LOC100791511 – Peptidase A1 domain-containing protein in Glycine max

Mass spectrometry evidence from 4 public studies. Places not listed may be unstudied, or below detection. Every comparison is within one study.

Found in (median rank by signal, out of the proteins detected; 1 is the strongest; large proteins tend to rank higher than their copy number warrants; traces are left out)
- seed [rank 1400 of 3500 (1 study)]
- alternative protein food [rank 2000 of 4300 (1 study)]
- root [rank 2500 of 5500 (1 study)]
- radicle [rank 1900 of 3100 (1 study)]